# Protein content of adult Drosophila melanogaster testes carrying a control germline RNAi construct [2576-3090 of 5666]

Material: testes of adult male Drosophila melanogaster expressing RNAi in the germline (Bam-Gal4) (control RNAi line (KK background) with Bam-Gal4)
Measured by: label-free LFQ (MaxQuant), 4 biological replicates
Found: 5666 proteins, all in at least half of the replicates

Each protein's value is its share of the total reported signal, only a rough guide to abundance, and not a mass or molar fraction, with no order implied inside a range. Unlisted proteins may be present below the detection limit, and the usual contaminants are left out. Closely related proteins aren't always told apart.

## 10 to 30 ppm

| gene name | protein name |
| --- | --- |
| 15878 | AT18493p |
| 38C.55 | Lysosomal Pro-X carboxypeptidase |
| AAF47782 | Uncharacterized protein, isoform G |
| aay | Phosphoserine phosphatase |
| ABCB7 | Iron-sulfur clusters transporter ABCB7, mitochondrial |
| AcCoAS | Acetyl-coenzyme A synthetase |
| Acn | Acinus, isoform A |
| Acox57D-p | Acyl-coenzyme A oxidase |
| Acyp | Acylphosphatase-1 |
| adf | IP04855p |
| Adk2 | Adenosine kinase |
| AGO1 | Protein argonaute |
| Alg2 | Alpha-1,3/1,6-mannosyltransferase ALG2 |
| Alms1a | Centrosome-associated protein Alms1a |
| alpha-Cat | Catenin alpha |
| alpha-Est7 | Carboxylic ester hydrolase |
| Alr | Sulfhydryl oxidase |
| Ance | Angiotensin-converting enzyme |
| Ank | Ankyrin, isoform B |
| anon-EST:Posey113 | LD13611p |
| anon-WO0118547.367 | 3-oxoacyl-[acyl-carrier-protein] synthase |
| anon-WO0140519.187 | GH03493p |
| anon-WO0140519.199 | GH08448p |
| Aralar | Electrogenic aspartate/glutamate antiporter Aralar, mitochondrial |
| ArfGAP1 | ADP-ribosylation factor GTPase-activating protein 1 |
| Arl2 | ADP-ribosylation factor-like protein 2 |
| Arpc3A | Actin-related protein 2/3 complex subunit 3 |
| Art3 | type I protein arginine methyltransferase |
| Art4 | Probable histone-arginine methyltransferase CARMER |
| Asph | Aspartyl beta-hydroxylase variant 1 |
| Ate1 | Arginyl-tRNA--protein transferase 1 |
| Atg16 | Autophagy-related 16, isoform C |
| ATPW | Uncharacterized protein, isoform B |
| azot | AT10229p |
| babos | Babos, isoform A |
| baz | Bazooka, isoform A |
| BcDNA:AT19802 | Uncharacterized protein |
| BcDNA:AT28768 | Uncharacterized protein |
| BcDNA:AT31258 | Receptor expression-enhancing protein |
| BcDNA:GH19585 | GH19585p |
| BcDNA:LD24586 | Ribosome biogenesis regulatory protein |
| BcDNA:LP07781 | ADP-ribosylation factor-related protein 1 |
| BcDNA:RE44624 | Uncharacterized protein, isoform B |
| BcDNA:RH34302 | GEO09602p1 |
| BcDNA:RH42907 | MIP21654p |
| Bckdhb | 2-oxoisovalerate dehydrogenase subunit beta, mitochondrial |
| Bdbt | Protein Bride of doubletime |
| beg | Probable malonyl-CoA-acyl carrier protein transacylase, mitochondrial |
| BEST:GH28095 | N-terminal E2 ubiquitin-conjugating enzyme |
| Bet3 | Trafficking protein particle complex subunit |
| betaNACtes1 | Transcription factor BTF3 |
| BG:DS00365.1 | Aminopeptidase |
| BG:DS09217.4 | Leucine carboxyl methyltransferase 1 |
| BI-1 | Bax inhibitor 1 |
| Bin1 | Histone deacetylase complex subunit SAP18 |
| bonsai | Small ribosomal subunit protein uS15m |
| brm | ATP-dependent helicase brm |
| bs11h10.y1 | CG7251-PA |
| bs34f02.y1 | CG14926 protein |
| CAH2 | carbonic anhydrase |
| CD98hc | alpha-glucosidase |
| Cdc16 | Cell division cycle 16 |
| Cdk5 | Cyclin-dependent kinase 5 homolog |
| ced-6 | PTB domain-containing adapter protein ced-6 |
| cert | Ceramide transfer protein |
| CG10417 | Probable protein phosphatase CG10417 |
| CG10727 | Uncharacterized protein, isoform A |
| CG11889 | Uncharacterized protein, isoform A |
| CG12136 | GH26280p |
| CG12982 | AT08232p |
| CG13364 | Translation machinery-associated protein 7 homolog |
| CG14722 | WD repeat-containing protein 55 homolog |
| CG15149 | GEO02127p1 |
| CG15407 | FI02831p |
| CG17022 | Uncharacterized protein |
| CG17528 | Serine/threonine-protein kinase CG17528 |
| CG18429 | GH19985p |
| CG18499 | Uncharacterized protein, isoform A |
| CG30182 | GEO02130p1 |
| CG30384;CG30385;CG11074 | AT21895p |
| CG31367 | Uncharacterized protein, isoform C |
| CG32500 | NFU1 iron-sulfur cluster scaffold homolog, mitochondrial |
| CG3364 | GH17623p |
| CG40530-RB | MIP34412p1 |
| CG42814-RA | Uridine diphosphate glucose pyrophosphatase NUDT14 |
| CG45078 | Uncharacterized protein CG45078 |
| CG5134 | Uncharacterized protein, isoform A |
| CG5382 | Zinc finger protein-like 1 homolog |
| CG5741 | Uncharacterized protein, isoform G |
| cg6961 | LD35981p |
| CG7065 | Uncharacterized protein CG7065 |
| CG7218 | Protein TAPT1 homolog |
| CG7701 | Uncharacterized protein, isoform C |
| CG8154 | Uncharacterized protein, isoform M |
| CG9286 | Protein BCCIP homolog |
| cindr | CIN85 and CD2AP related, isoform C |
| Clbn | Ribosome quality control complex subunit NEMF homolog |
| CNPYb | Canopy b |
| CNT1 | Concentrative nucleoside transporter 1 |
| Cog1 | Conserved oligomeric Golgi complex subunit 1 |
| Cog3 | Conserved oligomeric Golgi complex subunit 3 |
| Cp110 | Centriolar coiled coil protein 110kDa, isoform A |
| Cpr64Ad | Cuticular protein 64Ad |
| CPT2 | Carnitine palmitoyltransferase 2 |
| Creld | RE58433p |
| CSN1b | COP9 signalosome complex subunit 1b |
| CSN8 | COP9 signalosome complex subunit 8 |
| CT11439 | Leucine-rich repeat-containing protein 59 |
| CT24026 | Alpha-galactosidase |
| CT27394 | GEO08256p1 |
| Ctr1A | Copper transport protein |
| Cyfip | Cytoplasmic FMR1-interacting protein |
| Cyp305a1 | Probable cytochrome P450 305a1 |
| Cyp4p3 | Probable cytochrome P450 4p3 |
| cyri | GH09096p |
| Datp | Bis(5'-nucleosyl)-tetraphosphatase [asymmetrical] |
| Dci | Dodecenoyl-CoA delta-isomerase |
| Ddc | Aromatic-L-amino-acid decarboxylase |
| DhpD | Guanine deaminase |
| didum | Dilute class unconventional myosin, isoform C |
| DmDM19DC4Z | FI08533p |
| Dmel\CG10177 | Doublecortin-like and CAM kinase-like protein |
| Dmel\CG10343 | GM16226p |
| Dmel\CG10352 | Uncharacterized protein |
| Dmel\CG10413 | Solute carrier family 12 member 9 |
| Dmel\CG10734 | IP11711p |
| Dmel\CG1105 | LD44267p |
| Dmel\CG11251 | IP10719p |
| Dmel\CG11291 | Uncharacterized protein |
| Dmel\CG11594 | FGGY carbohydrate kinase domain-containing protein |
| Dmel\CG11634 | FI21914p1 |
| Dmel\CG11858 | Peptidyl-prolyl cis-trans isomerase |
| Dmel\CG11929 | Uncharacterized protein, isoform B |
| Dmel\CG12069 | UT01108p |
| Dmel\CG12121 | RE59932p |
| Dmel\CG12362 | RBR-type E3 ubiquitin transferase |
| Dmel\CG12464 | GEO12092p1 |
| Dmel\CG12693 | Uncharacterized protein |
| Dmel\CG13442 | FI20425p1 |
| Dmel\CG13471 | AT01878p |
| Dmel\CG13693 | Cilia- and flagella-associated protein 263 |
| Dmel\CG14072 | GEO11549p1 |
| Dmel\CG1418 | PRA1 family protein |
| Dmel\CG14297 | IP09476p |
| Dmel\CG14339 | FI19356p1 |
| Dmel\CG14346 | AT26258p |
| Dmel\CG14434 | CG14434-PA |
| Dmel\CG14717 | sn-1-specific diacylglycerol lipase ABHD11 |
| Dmel\CG14718 | GH13594p |
| Dmel\CG14763 | AT23443p |
| Dmel\CG1486 | Pyridoxal-dependent decarboxylase domain-containing protein 1 |
| Dmel\CG14861 | EF-hand domain-containing protein |
| Dmel\CG14961 | Uncharacterized protein |
| Dmel\CG15369 | GEO12084p1 |
| Dmel\CG15395 | TPX2 C-terminal domain-containing protein |
| Dmel\CG15657 | Uncharacterized protein, isoform A |
| Dmel\CG15676 | Prefoldin subunit 3 |
| Dmel\CG15717 | CG15717-PA |
| Dmel\CG1572 | LD04844p |
| Dmel\CG15728 | LP16520p |
| Dmel\CG1637 | Purple acid phosphatase |
| Dmel\CG1677 | Uncharacterized protein, isoform D |
| Dmel\CG16837 | GEO02361p1 |
| Dmel\CG17104 | LD16579p |
| Dmel\CG17224 | FI09636p |
| Dmel\CG17440 | CXXC-type zinc finger protein 1 |
| Dmel\CG17580 | AT18054p |
| Dmel\CG18304 | Uncharacterized protein, isoform C |
| Dmel\CG18666 | GEO12070p1 |
| Dmel\CG1943 | GEO05313p1 |
| Dmel\CG2059 | sn-1-specific diacylglycerol lipase ABHD11 |
| Dmel\CG2065 | NADP-retinol dehydrogenase |
| Dmel\CG2652 | GH07966p |
| Dmel\CG30094 | RE31204p |
| Dmel\CG3061 | RH07106p |
| Dmel\CG31098 | CHK kinase-like domain-containing protein |
| Dmel\CG31848 | FI16829p1 |
| Dmel\CG32240 | GH04494p |
| Dmel\CG32806 | IP15948p |
| Dmel\CG33189 | AT24654p |
| Dmel\CG3437 | SAC3/GANP/THP3 conserved domain-containing protein |
| Dmel\CG3500 | Protein TEX261 |
| Dmel\CG3520 | FI21439p1 |
| Dmel\CG3534 | Xylulose kinase |
| Dmel\CG3652 | Protein YIPF |
| Dmel\CG3748 | Uncharacterized protein, isoform B |
| Dmel\CG41099 | Uncharacterized protein, isoform B |
| Dmel\CG41562 | Activator of basal transcription 1 |
| Dmel\CG42855 | Uncharacterized protein |
| Dmel\CG43249 | Uncharacterized protein |
| Dmel\CG43290 | Uncharacterized protein |
| Dmel\CG4593 | Coiled-coil domain-containing protein 25 |
| Dmel\CG4631 | MIP03871p |
| Dmel\CG4645 | Protein YIPF |
| Dmel\CG4849 | 116 kDa U5 small nuclear ribonucleoprotein component |
| Dmel\CG4892 | Protein CDV3 homolog |
| Dmel\CG4955 | GH27756p |
| Dmel\CG4995 | Uncharacterized protein, isoform C |
| Dmel\CG5023 | GH21596p |
| Dmel\CG5122 | Choline/carnitine acyltransferase domain-containing protein |
| Dmel\CG5149 | MTOR-associated protein MEAK7 |
| Dmel\CG5290 | FI02004p |
| Dmel\CG5653 | Amine oxidase domain-containing protein |
| Dmel\CG5662 | AT01806p |
| Dmel\CG5681 | Uncharacterized protein |
| Dmel\CG5828 | 4'-phosphopantetheine phosphatase |
| Dmel\CG5934 | GEO08385p1 |
| Dmel\CG6013 | GH10002p |
| Dmel\CG6380 | AT25465p |
| Dmel\CG6726 | Aminoacylase-1 |
| Dmel\CG7071 | RE40914p |
| Dmel\CG7183 | GH11784p |
| Dmel\CG7202 | TNF family profile domain-containing protein |
| Dmel\CG7523 | Transmembrane protein 192 |
| Dmel\CG7556 | GH07340p |
| Dmel\CG7739 | RE36966p |
| Dmel\CG7794 | AT04270p |
| Dmel\CG8065 | Uncharacterized protein, isoform B |
| Dmel\CG8066 | GEO08281p1 |
| Dmel\CG8236 | AT23003p |
| Dmel\CG8578 | LD07988p |
| Dmel\CG9014 | E3 ubiquitin-protein ligase NRDP1 |
| Dmel\CG9117 | Metallo-beta-lactamase domain-containing protein 1 |
| Dmel\CG9147 | Uncharacterized protein, isoform A |
| Dmel\CG9175 | FI09914p |
| Dmel\CG9257 | Malectin domain-containing protein |
| Dmel\CG9360 | RH17287p |
| Dmel\CG9775 | RE74585p |
| Dmel\CG9777 | IP12784p |
| Dmel\CG9784 | SD21513p |
| DmP29 | LD24657p |
| Dm_2L:23546 | Uncharacterized protein, isoform D |
| DOR |  |
| Dpit47 | DNA polymerase interacting tetratricopeptide repeat-containing, protein of 47 kDa |
| Dpm1 | Dolichol-phosphate mannosyltransferase subunit 1 |
| Eato | Engulfment ABC transporter in the ovary, isoform B |
| EG:103E12.2 | GH18858p |
| EG:63B12.11 | GEO02601p1 |
| EG:BACR43E12.4 | E3 ubiquitin-protein ligase KCMF1 |
| eIF2Bepsilon | Translation initiation factor eIF2B subunit epsilon |
| elfless | Elfless, isoform B |
| Ell | RNA polymerase II elongation factor Ell |
| elm | Ethanol sensitive with low memory, isoform A |
| EMC10 | ER membrane protein complex subunit 10 |
| EndoB | Endophilin B |
| EndoG | Endonuclease |
| Erk7 | Extracellular signal-regulated kinase 7 |
| Exo70 | Exocyst complex component 7 |
| f-cup | BcDNA.GH09045 |
| Fatp1 | long-chain-fatty-acid--CoA ligase |
| Fbp | Fructose-1,6-bisphosphatase isozyme 2 |
| Fdx1 | Adrenodoxin-like protein 1, mitochondrial |
| Fer3HCH | Ferritin |
| fh | Frataxin homolog, mitochondrial |
| Fis1 | Mitochondrial fission 1 protein |
| Flacc | Fl(2)d-associated complex component |
| Flo1 | Flotillin-1 |
| for | cGMP-dependent protein kinase, isozyme 2 forms cD4/T1/T3A/T3B |
| fry | Protein furry |
| fws | Conserved oligomeric Golgi complex subunit 5 |
| Gabat | (S)-3-amino-2-methylpropionate transaminase |
| Gal | Beta galactosidase, isoform B |
| Galphai | G protein alpha i subunit |
| GAPcenA | GTPase activating protein and centrosome-associated, isoform B |
| gas | carboxylesterase |
| Gbp2 | GH14572p |
| GC2 | Mitochondrial glutamate carrier 2 |
| gh06087 | Uncharacterized protein, isoform A |
| GILT2 | GILT-like protein 2 |
| glu | Structural maintenance of chromosomes protein |
| Glut1 | Glucose transporter type 1 |
| Gnpnat | Probable glucosamine 6-phosphate N-acetyltransferase |
| Golgin84 | Golgin-84 |
| Gos28 | Golgi SNAP receptor complex member 1 |
| Gp150 | Gp150, isoform E |
| gro | Protein groucho |
| GstE7 | Glutathione S transferase E7 |
| GstE9 | Glutathione S transferase E9 |
| GstT4 | GH16740p |
| gukh | Wiskott-Aldrich syndrome protein family member |
| Hem | Membrane-associated protein Hem |
| Hexo2 | beta-N-acetylhexosaminidase |
| Hip1 | Huntingtin interacting protein 1, isoform B |
| hoe2 | Hoepel2 |
| Hou | Houki |
| how | Protein held out wings |
| Hsp70Aa/Hsp70Ab | Major heat shock 70 kDa protein Aa |
| Hydr1 | Alpha/beta hydrolase 1, isoform B |
| Invadolysin | Leishmanolysin-like peptidase |
| Iswi | Chromatin-remodeling complex ATPase chain Iswi |
| Jheh3 | Epoxide hydrolase |
| Kcmf1 | E3 ubiquitin-protein ligase Kcmf1 |
| kj | Uncharacterized protein |
| Klp31E | Kinesin-like protein |
| Klp3A | Kinesin-like protein |
| kto | Mediator of RNA polymerase II transcription subunit 12 |
| l(1)G0232 | Protein-tyrosine-phosphatase |
| l(2)gd1 | Coiled-coil and C2 domain-containing protein 1-like |
| l(3)04053 | Lethal (3) 04053 |
| l(3)neo7 | U6 snRNA-associated Sm-like protein LSm8 |
| Lamtor3 | Ragulator complex protein LAMTOR3 homolog |
| LD24471 | LD24471p |
| lds | Transcription termination factor 2 |
| lectin-46Ca | Lectin-46Ca |
| Lis-1 | Lissencephaly-1 homolog |
| Lmpt | LD46723p |
| Lpin | Lipin isoform J |
| Lrpprc2 | EG:BACN32G11.3 protein |
| LS2 | Splicing factor U2AF subunit |
| LSm3 | U6 snRNA-associated Sm-like protein LSm3 |
| maca | AT22957p |
| mahj | Protein mahjong |
| MAPk-Ak2 | MAP kinase-activated protein kinase 2 |
| Marc | FI02892p |
| Mbs | Protein phosphatase 1 regulatory subunit 12B |
| mcw | SD01558p |
| mei-P26 | Protein meiotic P26 |
| mib1 | E3 ubiquitin-protein ligase mind-bomb |
| mIF3 | IP07950p |
| Mkk4 | mitogen-activated protein kinase kinase |
| Moca-cyp | peptidylprolyl isomerase |
| Mocs2A | Molybdopterin synthase sulfur carrier subunit |
| mPges2 | FI02878p |
| mRpL17 | Large ribosomal subunit protein bL17m |
| mRpL19 | Large ribosomal subunit protein bL19m |
| mRpL20 | Large ribosomal subunit protein bL20m |
| mRpL30 | Large ribosomal subunit protein uL30m |
| mRpL38 | Large ribosomal subunit protein mL38 |
| mRpL46 | Large ribosomal subunit protein mL46 |
| mRpL48 | Mitochondrial ribosomal protein L48, isoform A |
| mRpL49 | Large ribosomal subunit protein mL49 |
| mRpL50 | Large ribosomal subunit protein mL50 |
| mRpL51 | Large ribosomal subunit protein mL51 |
| mRpL53 | Large ribosomal subunit protein mL53 |
| mRpL54 | Large ribosomal subunit protein mL54 |
| mRpS10 | Small ribosomal subunit protein uS10m |
| mRpS11 | Mitochondrial ribosomal protein S11 |
| mRpS17 | GEO07594p1 |
| mRpS18A | Large ribosomal subunit protein mL66 |
| mRpS18B | Small ribosomal subunit protein mS40 |
| mRpS23 | Small ribosomal subunit protein mS23 |
| mRpS26 | Small ribosomal subunit protein mS26 |
| mRpS29 | Small ribosomal subunit protein mS29 |
| mRpS31 | Small ribosomal subunit protein mS31 |
| mRpS33 | Small ribosomal subunit protein mS33 |
| mRpS35 | LD06441p |
| mRpS6 | Small ribosomal subunit protein bS6m |
| mRpS7 | Small ribosomal subunit protein uS7m |
| mRpS9 | Small ribosomal subunit protein uS9m |
| msn | non-specific serine/threonine protein kinase |
| mst101(2) | Axoneme-associated protein mst101(2) |
| Mst89B | FI24319p1 |
| mt:Cyt-b | Cytochrome b |
| mt:ND5 | NADH-ubiquinone oxidoreductase chain 5 |
| mtm | phosphatidylinositol-3,5-bisphosphate 3-phosphatase |
| Mtr4 | RNA helicase |
| mtSSB | Single-stranded DNA-binding protein, mitochondrial |
| mu2 | PAX-interacting protein 1 |
| Mul1 | Mitochondrial E3 ubiquitin protein ligase 1 |
| Mvk | Mevalonate kinase |
| mxt | Eukaryotic translation initiation factor 4E-binding protein Mextli |
| Nagk | N-acetyl-D-glucosamine kinase |
| Naxd | ATP-dependent (S)-NAD(P)H-hydrate dehydratase |
| Nca | Neurocalcin homolog |
| ND-ACP | Acyl carrier protein, mitochondrial |
| ND-AGGG | GEO11417p1 |
| ND-B18 | NADH dehydrogenase [ubiquinone] 1 beta subcomplex subunit 7 |
| NdufAF3 | NADH dehydrogenase [ubiquinone] 1 alpha subcomplex assembly factor 3 |
| Nepl13 | Neprilysin-like 13 |
| nes | Lysophospholipid acyltransferase 5 |
| NEST:bs08h12 | Uncharacterized protein |
| NHP2 | H/ACA ribonucleoprotein complex subunit 2 |
| Nmnat | Nicotinamide-nucleotide adenylyltransferase |
| Nopp140 | LD06749p |
| Nost | Nostrin, isoform H |
| Npc2h | GEO08227p1 |
| Nrt | Neurotactin |
| nrv1 | Sodium/potassium-transporting ATPase subunit beta-1 |
| nrv3 | FI04632p |
| Ns4 | Guanine nucleotide-binding protein-like 1 |
| Ntan1 | LD05256p |
| NTPase | nucleoside diphosphate phosphatase |
| Nup43 | Nucleoporin 43kD |
| Nup75 | Nuclear pore complex protein Nup75 |
| Obp56d | General odorant-binding protein 56d |
| Obp56e | Odorant-binding protein 56e, isoform B |
| ox | Cytochrome b-c1 complex subunit 9 |
| oya | Guanylate kinase |
| p115 | General vesicular transport factor p115 |
| papi | Tudor and KH domain-containing protein homolog |
| Patronin | Patronin |
| PCNA | Proliferating cell nuclear antigen |
| Pex14 | Peroxisomal membrane protein PEX14 |
| Pex3 | Peroxisomal biogenesis factor 3 |
| PIG-B | GPI mannosyltransferase 3 |
| PIG-T | Phosphatidylinositol glycan anchor biosynthesis class T |
| Pka-R1 | Protein kinase, cAMP-dependent, regulatory subunit type 1, isoform V |
| Pkn | Serine/threonine-protein kinase N |
| Plod | Procollagen-lysine,2-oxoglutarate 5-dioxygenase |
| Pmm2 | Phosphomannomutase |
| PNKP | FI07206p |
| Pop2 | poly(A)-specific ribonuclease |
| PP2C | GM14138p |
| Ppcs | Phosphopantothenoylcysteine synthetase, isoform A |
| Prp8 | Pre-mRNA-processing-splicing factor 8 |
| Pss | Phosphatidylserine synthase |
| pst | Pastrel, isoform E |
| Ptcd3 | Small ribosomal subunit protein mS39 |
| Pykl5 | Pyruvate kinase |
| pzg | LD15904p |
| Q8IQD6 | Anion exchange protein |
| Q9VA71 | FI19924p1 |
| qm | Quemao, isoform C |
| r-l | Uridine 5'-monophosphate synthase |
| Rab10 | LD39986p |
| Rab8 | LD44762p |
| RabGGTa | Geranylgeranyl transferase type-2 subunit alpha |
| RabX4 | Ras-related protein Rab-1 |
| Rac1 | Ras-related protein Rac1 |
| RanBPM | Ran-binding proteins 9/10 homolog |
| Ras64B | Ras-like protein 2 |
| Ras85D | Ras-like protein 1 |
| Rassf | LD40758p |
| Rbcn-3A | Rabconnectin-3A |
| Rbp9 | GH26440p |
| Reps | RALBP1 associated Eps domain containing, isoform B |
| Rheb | GTP-binding protein Rheb homolog |
| RhoGAP92B | Rho GTPase-activating protein 92B |
| rl | Mitogen-activated protein kinase ERK-A |
| Rnp4F | RNA-binding protein 4F |
| RPA2 | CG9273 protein |
| Rtn4ip1 | NAD(P)H oxidoreductase RTN4IP1, mitochondrial |
| ry | Xanthine dehydrogenase |
| Sarm | NAD(+) hydrolase sarm1 |
| Scox | AT19154p |
| SdhC | RH44771p |
| Sec71 | LD29171p |
| Sf3a1 | Splicing factor 3A subunit 1 |
| Sfp33A3 | GEO13384p1 |
| Shc | DShc protein |
| Sil1 | Nucleotide exchange factor Sil1 |
| sip3 | E3 ubiquitin-protein ligase HRD1 |
| SkpB | GEO01805p1 |
| SkpD | SKP1-related D |
| slmb | LD08669p |
| SMAP | FI20236p1 |
| SMC5 | Structural maintenance of chromosomes protein 5 |
| Smg5 | LD36341p |
| Snap24 | Synaptosomal-associated protein |
| Snp | 3'-5' exonuclease Snipper |
| snRNP-U1-70K | U1 small nuclear ribonucleoprotein 70 kDa |
| sofe | Sister of feo, isoform A |
| SPARC | BM-40 |
| SpdS | Spermidine synthase, isoform A |
| Sph35 | Phenoloxidase-activating factor 2 |
| Spn55B | SD11922p |
| Spn77Bc | GH21475p |
| spt4 | Transcription elongation factor SPT4 |
| sra | Protein sarah |
| Srp9 | Signal recognition particle 9 kDa protein |
| SrpRbeta | Signal recognition particle receptor subunit beta |
| Ssl | Suppressor-of-stellate-like protein |
| ssx | Protein sex-lethal |
| stc | Protein shuttle craft |
| strat | Guanine nucleotide exchange factor MSS4 homolog |
| Stt3A | Dolichyl-diphosphooligosaccharide--protein glycosyltransferase subunit STT3A |
| sturkopf | Lipid droplet-associated hydrolase |
| svr | Carboxypeptidase D |
| Syn2 | Syntrophin-like 2, isoform C |
| Syx5 | Syntaxin-5 |
| t-cup | Tetleys-cup |
| t-Grip128 | Testis-specific gamma-tubulin ring protein 128 |
| T3dh | Probable hydroxyacid-oxoacid transhydrogenase, mitochondrial |
| Tango5 | FI17817p1 |
| Tap42 | LD07294p |
| Tbc1d8-9 | GH16847p |
| TfIIB | Transcription initiation factor IIB |
| Tim9b | Mitochondrial import inner membrane translocase subunit Tim10B |
| Tmf | FI19713p1 |
| tmod | FI18705p1 |
| Torsin | Torsin-like protein |
| TotA | Protein Turandot A |
| TpnC73F | Troponin C, isoform 3 |
| Trax | FI16517p1 |
| Tsp42Ed | Tetraspanin |
| TTLL12 | LD38689p |
| TTLL6A | Tubulin tyrosine ligase-like 6A |
| TyrRS-m | Tyrosine--tRNA ligase, mitochondrial |
| Uba3 | Nedd8-activating enzyme E1 catalytic subunit |
| Uch-L5R | Ubiquitin carboxyl-terminal hydrolase |
| udt | LD32918p |
| Ufc1 | Ubiquitin-fold modifier-conjugating enzyme 1 |
| Ulp1 | GH15225p |
| unc-119 | Protein unc-119 homolog |
| Upf3 | FI21285p1 |
| UQCR-11L | Cytochrome b-c1 complex subunit 6 |
| Use1 | Vesicle transport protein USE1 |
| Usp2 | Ubiquitin carboxyl-terminal hydrolase Usp2 |
| vari | Varicose, isoform C |
| veil | 5'-nucleotidase |
| veli | Protein lin-7 homolog |
| Vha100-3 | V-type proton ATPase subunit a |
| VhaAC39-2 | Probable V-type proton ATPase subunit d 2 |
| vih | Ubiquitin-conjugating enzyme E2 C |
| Vps20 | Vacuolar protein sorting 20, isoform A |
| Vps26 | Vacuolar protein sorting-associated protein 26 |
| Vtld | Male sterile (3) 76Ca |
| wash | WASH complex subunit 1 |
| Wdr37 | WD repeat-containing protein 37 |
| wrd | Serine/threonine protein phosphatase 2A regulatory subunit |
| wuho | tRNA (guanine-N(7)-)-methyltransferase non-catalytic subunit wuho |
| x16 | Serine/arginine-rich splicing factor x16 |
| Ykt6 | LD34211p |
| zormin | Zormin, isoform I |
| Zw10 | Centromere/kinetochore protein zw10 |